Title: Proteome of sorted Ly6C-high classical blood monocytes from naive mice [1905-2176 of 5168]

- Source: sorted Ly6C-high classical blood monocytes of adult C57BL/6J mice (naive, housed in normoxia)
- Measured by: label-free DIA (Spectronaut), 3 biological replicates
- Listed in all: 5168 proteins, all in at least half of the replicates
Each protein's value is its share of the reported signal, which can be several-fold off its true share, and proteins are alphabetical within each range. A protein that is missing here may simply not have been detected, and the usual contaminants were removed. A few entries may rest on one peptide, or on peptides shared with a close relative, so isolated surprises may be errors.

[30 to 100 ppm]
Abcb1a (ATP-dependent translocase ABCB1); Abcf2 (ATP-binding cassette sub-family F member 2); Acsf2 (Medium-chain acyl-CoA ligase ACSF2, mitochondrial); Acyp1 (Acylphosphatase-1); Adam15 (Disintegrin and metalloproteinase domain-containing protein 15); Ago2 (Protein argonaute-2); Agps (Alkyldihydroxyacetonephosphate synthase, peroxisomal); Ak3 (GTP:AMP phosphotransferase AK3, mitochondrial); Aldh18a1 (Delta-1-pyrroline-5-carboxylate synthase); Aldh3a2 (Aldehyde dehydrogenase family 3 member A2); Ap1s2 (AP-1 complex subunit sigma-2); Arhgap25 (Rho GTPase-activating protein 25); Armc10 (Armadillo repeat-containing protein 10); Asah1 (Acid ceramidase); Asf1a (Histone chaperone ASF1A); Atad3a (ATPase family AAA domain-containing protein 3A); Atg7 (Ubiquitin-like modifier-activating enzyme ATG7).
Atp13a1 (Endoplasmic reticulum transmembrane helix translocase); B4galnt1 (Beta-1,4 N-acetylgalactosaminyltransferase 1); Bax (Apoptosis regulator BAX); Bin3 (Bridging integrator 3); Birc6 (Dual E2 ubiquitin-conjugating enzyme/E3 ubiquitin-protein ligase BIRC6); Bop1 (Ribosome biogenesis protein BOP1); Bphl (Serine hydrolase BPHL); Bud23 (18S rRNA (guanine-N(7))-methyltransferase); Cc2d1b (Coiled-coil and C2 domain-containing protein 1B); Cd180 (CD180 antigen); Cdc73 (Parafibromin); Cdk5rap3 (CDK5 regulatory subunit-associated protein 3); Cdkn1b (Cyclin-dependent kinase inhibitor 1B); Cebpa (CCAAT/enhancer-binding protein alpha); Cenpa (Histone H3-like centromeric protein A); Chmp2b (Charged multivesicular body protein 2b); Chrac1 (Chromatin accessibility complex protein 1).
Chtop (Chromatin target of PRMT1 protein); Cirbp (Cold-inducible RNA-binding protein); Ckb (Creatine kinase B-type); Clasp2 (CLIP-associating protein 2); Clpp (ATP-dependent Clp protease proteolytic subunit, mitochondrial); Cmtr1 (Cap-specific mRNA (nucleoside-2'-O-)-methyltransferase 1); Cnot3 (CCR4-NOT transcription complex subunit 3); Colgalt1 (Procollagen galactosyltransferase 1); Commd3 (COMM domain-containing protein 3); Cops4 (COP9 signalosome complex subunit 4); Cpox (Oxygen-dependent coproporphyrinogen-III oxidase, mitochondrial); Cpsf2 (Cleavage and polyadenylation specificity factor subunit 2); Crebbp (Histone lysine acetyltransferase CREBBP); Crkl (Crk-like protein); Crlf3 (Cytokine receptor-like factor 3); Cryzl1 (Quinone oxidoreductase-like protein 1); Cul1 (Cullin-1).
Cyp4f3 (Cytochrome P450 4F3); Cyria (CYFIP-related Rac1 interactor A); Dctn4 (Dynactin subunit 4); Ddrgk1 (DDRGK domain-containing protein 1); Ddx18 (ATP-dependent RNA helicase DDX18); Ddx47 (Probable ATP-dependent RNA helicase DDX47); Denr (Density-regulated protein); Dera (Deoxyribose-phosphate aldolase); Dglucy (D-glutamate cyclase, mitochondrial); Dhx58 (ATP-dependent RNA helicase DHX58); Diaph2 (Protein diaphanous homolog 2); Dnajb1 (DnaJ homolog subfamily B member 1); Dnajb6 (DnaJ homolog subfamily B member 6); Dnajc2 (DnaJ homolog subfamily C member 2); Dok1 (Docking protein 1); Dpy19l1 (Protein C-mannosyl-transferase DPY19L1); Dtymk (Thymidylate kinase).
Dusp3 (Dual specificity protein phosphatase 3); Eed (Polycomb protein EED); Eif1a (Eukaryotic translation initiation factor 1A); Eif2ak2 (Interferon-induced, double-stranded RNA-activated protein kinase); Eif4g3 (Eukaryotic translation initiation factor 4 gamma 3); Eloa (Elongin-A); Eps15l1 (Epidermal growth factor receptor substrate 15-like 1); Ergic2 (Endoplasmic reticulum-Golgi intermediate compartment protein 2); Etfdh (Electron transfer flavoprotein-ubiquinone oxidoreductase, mitochondrial); Exoc8 (Exocyst complex component 8); Exosc2 (Exosome complex component RRP4); Exosc6 (Exosome complex component MTR3); Exosc8 (Exosome complex component RRP43); Fam98b (Protein FAM98B); Fdxr (NADPH:adrenodoxin oxidoreductase, mitochondrial); Fkbp8 (Peptidyl-prolyl cis-trans isomerase FKBP8); Flnb (Filamin-B).
Foxk1 (Forkhead box protein K1); Galk1 (Galactokinase); Gatm (Glycine amidinotransferase, mitochondrial); Gfus (GDP-L-fucose synthase); Glo1 (Lactoylglutathione lyase); Gmip (GEM-interacting protein); Gng10 (Guanine nucleotide-binding protein G(I)/G(S)/G(O) subunit gamma-10); Golga2 (Golgin subfamily A member 2); Gtf2a1 (Transcription initiation factor IIA subunit 1); Gtf2f2 (General transcription factor IIF subunit 2); Gtpbp4 (GTP-binding protein 4); Hgs (Hepatocyte growth factor-regulated tyrosine kinase substrate); Hibadh (3-hydroxyisobutyrate dehydrogenase, mitochondrial); Hic2 (Hypermethylated in cancer 2 protein); Hmox1 (Heme oxygenase 1); Hpf1 (Histone PARylation factor 1); Huwe1 (E3 ubiquitin-protein ligase HUWE1).
Iars2 (Isoleucine--tRNA ligase, mitochondrial); Ipo7 (Importin-7); Irf8 (Interferon regulatory factor 8); Irgm1 (Immunity-related GTPase family M protein 1); Isyna1 (Inositol-3-phosphate synthase 1); Itpa (Inosine triphosphate pyrophosphatase); Iws1 (Protein IWS1 homolog); Jak1 (Tyrosine-protein kinase JAK1); Kdm1a (Lysine-specific histone demethylase 1A); Keap1 (Kelch-like ECH-associated protein 1); Kmt2e (Inactive histone-lysine N-methyltransferase 2E); Lipe (Hormone-sensitive lipase); Lsm8 (U6 snRNA-associated Sm-like protein LSm8); Lyar (Cell growth-regulating nucleolar protein); Mad2l1 (Mitotic spindle assembly checkpoint protein MAD2A); Madd (MAP kinase-activating death domain protein); Map1s (Microtubule-associated protein 1S).
Map4k1 (Mitogen-activated protein kinase kinase kinase kinase 1); Map7d1 (MAP7 domain-containing protein 1); Mark2 (Serine/threonine-protein kinase MARK2); Mavs (Mitochondrial antiviral-signaling protein); Mcmbp (Mini-chromosome maintenance complex-binding protein); Mlkl (Mixed lineage kinase domain-like protein); Mtx1 (Metaxin-1); Nbn (Nibrin); Ncbp3 (Nuclear cap-binding protein subunit 3); Ncoa5 (Nuclear receptor coactivator 5); Ndufa7 (NADH dehydrogenase [ubiquinone] 1 alpha subcomplex subunit 7); Ndufa9 (NADH dehydrogenase [ubiquinone] 1 alpha subcomplex subunit 9, mitochondrial); Ndufb5 (NADH dehydrogenase [ubiquinone] 1 beta subcomplex subunit 5, mitochondrial); Ndufc2 (NADH dehydrogenase [ubiquinone] 1 subunit C2); Ndufs4 (NADH dehydrogenase [ubiquinone] iron-sulfur protein 4, mitochondrial); Nipsnap2 (Protein NipSnap homolog 2); Nrm (Nurim).
Nudcd2 (NudC domain-containing protein 2); Nudt16 (U8 snoRNA-decapping enzyme); Nudt16l1 (Tudor-interacting repair regulator protein); Nup160 (Nuclear pore complex protein Nup160); Nup43 (Nucleoporin Nup43); Nup50 (Nuclear pore complex protein Nup50); Nup88 (Nuclear pore complex protein Nup88); Oas1a (2'-5'-oligoadenylate synthase 1A); Odf2 (Outer dense fiber protein 2); Osbpl8 (Oxysterol-binding protein-related protein 8); Pak1ip1 (p21-activated protein kinase-interacting protein 1); Papss1 (Bifunctional 3'-phosphoadenosine 5'-phosphosulfate synthase 1); Parp3 (Protein mono-ADP-ribosyltransferase PARP3); Parp9 (Protein mono-ADP-ribosyltransferase PARP9); Parvg (Gamma-parvin); Pccb (Propionyl-CoA carboxylase beta chain, mitochondrial); Pdxk (Pyridoxal kinase).
Pepd (Xaa-Pro dipeptidase); Pes1 (Pescadillo homolog); Pi4k2a (Phosphatidylinositol 4-kinase type 2-alpha); Pik3c3 (Phosphatidylinositol 3-kinase catalytic subunit type 3); Pin4 (Peptidyl-prolyl cis-trans isomerase NIMA-interacting 4); Plekhf2 (Pleckstrin homology domain-containing family F member 2); Plin3 (Perilipin-3); Pmpca (Mitochondrial-processing peptidase subunit alpha); Pola1 (DNA polymerase alpha catalytic subunit); Pola2 (DNA polymerase alpha subunit B); Polr2h (DNA-directed RNA polymerases I, II, and III subunit RPABC3); Ppa1 (Inorganic pyrophosphatase); Ppil4 (Peptidyl-prolyl cis-trans isomerase-like 4); Ppp1cc (Serine/threonine-protein phosphatase PP1-gamma catalytic subunit); Ppp1r21 (Protein phosphatase 1 regulatory subunit 21); Pram1 (PML-RARA-regulated adapter molecule 1); Prkar2b (cAMP-dependent protein kinase type II-beta regulatory subunit).
Prkcb (Protein kinase C beta type); Prp4k (Serine/threonine-protein kinase PRP4 homolog); Prpf38a (Pre-mRNA-splicing factor 38A); Prpsap2 (Phosphoribosyl pyrophosphate synthase-associated protein 2); Ptgr1 (Prostaglandin reductase 1); Ptpre (Receptor-type tyrosine-protein phosphatase epsilon); Pura (Transcriptional activator protein Pur-alpha); Pycr3 (Pyrroline-5-carboxylate reductase 3); Rab22a (Ras-related protein Rab-22A); Rad50 (DNA repair protein RAD50); Rae1 (mRNA export factor); Ranbp9 (Ran-binding protein 9); Rbbp5 (Retinoblastoma-binding protein 5); Rbm15 (RNA-binding protein 15); Rbm42 (RNA-binding protein 42); Rbm5 (RNA-binding protein 5); Rcor1 (REST corepressor 1).
Reep5 (Receptor expression-enhancing protein 5); Rfc1 (Replication factor C subunit 1); Rfc3 (Replication factor C subunit 3); Rgs10 (Regulator of G-protein signaling 10); Rgs14 (Regulator of G-protein signaling 14); Rin3 (Ras and Rab interactor 3); Rnaseh2a (Ribonuclease H2 subunit A); Rnf5 (E3 ubiquitin-protein ligase RNF5); Rp1l1 (Retinitis pigmentosa 1-like 1 protein); Rpap1 (RNA polymerase II-associated protein 1); Rtf1 (RNA polymerase-associated protein RTF1 homolog); S100a8 (Protein S100-A8); Scamp2 (Secretory carrier-associated membrane protein 2); Sdcbp (Syntenin-1); Sdf2l1 (Stromal cell-derived factor 2-like protein 1); Sgta (Small glutamine-rich tetratricopeptide repeat-containing protein alpha); Sh3gl3 (Endophilin-A3).
Sipa1 (Signal-induced proliferation-associated protein 1); Slc16a10 (Monocarboxylate transporter 10); Snx9 (Sorting nexin-9); Soat1 (Sterol O-acyltransferase 1); Stk24 (Serine/threonine-protein kinase 24); Strn4 (Striatin-4); Sympk (Symplekin); Themis2 (Protein THEMIS2); Thoc1 (THO complex subunit 1); Thoc7 (THO complex subunit 7 homolog); Thumpd1 (THUMP domain-containing protein 1); Thyn1 (Thymocyte nuclear protein 1); Timm44 (Mitochondrial import inner membrane translocase subunit TIM44); Tmem33 (Transmembrane protein 33); Tradd (Tumor necrosis factor receptor type 1-associated DEATH domain protein); Trafd1 (TRAF-type zinc finger domain-containing protein 1); Trappc5 (Trafficking protein particle complex subunit 5).
Tsn (Translin); Ttr (Transthyretin); Tubg1 (Tubulin gamma-1 chain); Ube3a (Ubiquitin-protein ligase E3A); Ubxn7 (UBX domain-containing protein 7); Uqcrq (Cytochrome b-c1 complex subunit 8); Usp47 (Ubiquitin carboxyl-terminal hydrolase 47); Vps36 (Vacuolar protein-sorting-associated protein 36); Wdfy4 (WD repeat- and FYVE domain-containing protein 4); Wdr82 (WD repeat-containing protein 82); Wtap (Pre-mRNA-splicing regulator WTAP); Ykt6 (Synaptobrevin homolog YKT6); Zc3h11a (Zinc finger CCCH domain-containing protein 11A); Zc3h18 (Zinc finger CCCH domain-containing protein 18); Zmpste24 (CAAX prenyl protease 1 homolog); Zranb2 (Zinc finger Ran-binding domain-containing protein 2).

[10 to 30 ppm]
Abcd1 (ATP-binding cassette sub-family D member 1); Apeh (Acylamino-acid-releasing enzyme); Arpp19 (cAMP-regulated phosphoprotein 19); Cdc40 (Pre-mRNA-processing factor 17); Cep170 (Centrosomal protein of 170 kDa); Coro2a (Coronin-2A); Ctps2 (CTP synthase 2); Ears2 (Nondiscriminating glutamyl-tRNA synthetase EARS2, mitochondrial); Eif4e (Eukaryotic translation initiation factor 4E); Eloc (Elongin-C); Emc8 (ER membrane protein complex subunit 8); Emilin1 (EMILIN-1); G3bp2 (Ras GTPase-activating protein-binding protein 2).
Gtf2i (General transcription factor II-I); Kif15 (Kinesin-like protein KIF15); Ldhb (L-lactate dehydrogenase B chain); Lipa (Lysosomal acid lipase/cholesteryl ester hydrolase); Magt1 (Dolichyl-diphosphooligosaccharide--protein glycosyltransferase subunit MAGT1); Nipbl (Nipped-B-like protein); Pbdc1 (Protein PBDC1); Pi4ka (Phosphatidylinositol 4-kinase alpha); Pik3cd (Phosphatidylinositol 4,5-bisphosphate 3-kinase catalytic subunit delta isoform); Ppp4r3a (Serine/threonine-protein phosphatase 4 regulatory subunit 3A); Prkdc (DNA-dependent protein kinase catalytic subunit); Ptpn18 (Tyrosine-protein phosphatase non-receptor type 18); Rpp30 (Ribonuclease P protein subunit p30).
Sec62 (Translocation protein SEC62); Slc3a2 (Amino acid transporter heavy chain SLC3A2); Srgap2 (SLIT-ROBO Rho GTPase-activating protein 2); Surf6 (Surfeit locus protein 6); Tm9sf4 (Transmembrane 9 superfamily member 4); Twf1 (Twinfilin-1); Txlna (Alpha-taxilin); Usp15 (Ubiquitin carboxyl-terminal hydrolase 15); Vdac3 (Non-selective voltage-gated ion channel VDAC3).